**TP53I3, Quinone oxidoreductase PIG3 isoform 1, Macaca mulatta [F7BUD1]**

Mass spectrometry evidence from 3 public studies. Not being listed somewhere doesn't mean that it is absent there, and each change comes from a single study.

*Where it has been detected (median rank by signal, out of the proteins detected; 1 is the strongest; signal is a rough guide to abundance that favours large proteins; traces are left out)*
skin of back	rank 1000 of 5300 (1 study)
femoral artery	rank 1300 of 3500 (1 study)
thymus	rank 1900 of 6800 (1 study)
aortic arch	rank 1600 of 4800 (1 study)
supramarginal gyrus	rank 1900 of 6200 (1 study)
stomach	rank 2300 of 6600 (1 study)
cecum	rank 2400 of 6500 (1 study)
facial skin	rank 1800 of 3400 (1 study)
hypothalamus	rank 2400 of 6100 (1 study)
frontal pole	rank 2400 of 6000 (1 study)
femoral vein	rank 1900 of 3300 (1 study)
carotid artery	rank 2400 of 4500 (1 study)
thyroid gland	rank 2900 of 5000 (1 study)
hippocampus	rank 3700 of 5800 (1 study)
duodenum	rank 3900 of 5900 (1 study)

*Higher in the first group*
gestation day 110 vs day 85, in albumin-depleted amniotic fluid from pregnant rhesus macaques: 1.8× (n=7)
gestation day 135 vs day 85, in albumin-depleted amniotic fluid from pregnant rhesus macaques: 2.4× (n=7)

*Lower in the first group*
water-insoluble vs water-soluble fraction, young, in lens nucleus of female rhesus macaques: 2.9× (n=4)